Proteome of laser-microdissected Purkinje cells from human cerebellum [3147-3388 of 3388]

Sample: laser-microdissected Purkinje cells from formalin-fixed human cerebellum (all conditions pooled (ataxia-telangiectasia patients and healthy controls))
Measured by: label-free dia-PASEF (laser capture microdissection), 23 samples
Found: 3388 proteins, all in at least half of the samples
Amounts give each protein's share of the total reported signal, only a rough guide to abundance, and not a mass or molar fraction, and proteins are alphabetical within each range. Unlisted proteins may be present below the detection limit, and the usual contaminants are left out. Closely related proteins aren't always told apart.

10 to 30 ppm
ABLIM1; ACBD5; ACBD6; ACOX3; ADHFE1; AGFG2; AGPS; ALDH1B1; ANKMY2; APOA2; ARHGEF40; ARID2; ASCC3; ATL3; ATRX; B2M; BCAS1; C11orf98.
C9; CA11; CASQ2; CAST; CBL; CBX1; CD82; CEP170; CFB; CHORDC1; CIT; CMPK2; COA6; COG2; COG4; COMMD3; CPM; CPNE8/CPNE9/CPNE5.
CPQ; CSNK1G2; CSNK2A2; CST4; CTDSPL2; CTNND1; CYB5B; CYB5R2; DAZAP1; DENR; DICER1; DIPK1A; DIS3L2; DNAJC10; DOCK7; DPM1; EIF1AX; EIF2AK4.
ELP6; ESYT3; EXOG; FAAH; FAM50A; FBLN1; FBN1; FIS1; FRRS1L; GATD1; GFM2; GID8; GNE; GNPTG; GOLM2; H6PD; HABP4; HDAC11.
HK2; HMOX1; HNRNPLL; HSPB6; IFIT1; IGHMBP2; IGHV4-61/IGHV4-39/IGHV4-59/…; IL1RN; IL37; ITPR2; KHDRBS3; KNDC1; KNG1; L1RE1; LCN2; LEMD2; LMO7; LONP2.
LONRF2; LPCAT1; LRRC14; LRWD1; MAGI1; MAIP1; MAP6D1; MDN1; MPI; MRPL49; MRPS21; MRPS27; MSH6; MT2A/MT1G/MT1X; MTFP1; MTMR1; MX1; MYH11.
NAB2; NCBP2; NELFB; NIPSNAP3B; NISCH; NLN; NLRX1; NUDT2; NUP54; OS9; PAF1; PAK5; PALD1; PAPOLA; PCNP; PDK1; PDLIM3; PDLIM4.
PDS5B; PFAS; PHF14; PHIP; PIK3CA; PIPOX; PKP3; PLA2G4E; PLD2; PLEKHA1; PNMA1; PNPLA6; POLR2C; POLR2H; PPA2; PPP1R8; PPP4R3A; PPP6R2.
PRB3; PRCP; PRKAR2B; PRKCB; PTEN; PTPRS; QPCT; RAB24; RABGGTB; RAE1; RANBP9; RAPGEF2; RAVER1; RBM10; RHOC; RNF2; RNGTT; RPF2.
RTN4R; S100P; SCG3; SEH1L; SELENOO; SEMA4D; SEMA7A; SERPINF1; SERPING1; SF1; SLC4A1AP; SLC4A2; SLC7A11; SMARCA1; SMPD3; SMYD3; SNCA; SORT1.
SRSF11; SUN1; TAGLN; TBC1D1; TBCEL; TCEA1; TDP2; THOC6; THOP1; TIMM50; TINAGL1; TKFC; TMEM143; TMTC3; TOR1A; TRAPPC8; TREX2; TRIP12.
TRMT1; TRPC3; TRRAP; UBQLN2; UBR5; UBXN7; UGDH; UNC45A; USP48; VPS13D; VPS29; VWF; WDR91; WRNIP1; XAB2; XYLT2; ZFYVE1.

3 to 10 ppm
AKT3; AMY1B/AMY1C/AMY1A; ANXA8/ANXA8L1; ARG2; ARHGAP21; ATP8A2; BRD1; CDH15; CENPV; CNOT9.
DKK3; DPF3; EFHD1; ELAC2; ELMO2; ITIH4; NHSL2; NXF1; RASAL1; RICTOR.
SCAF1; SYMPK; THUMPD1; TMOD1; VIRMA; WHR1; ZNF483.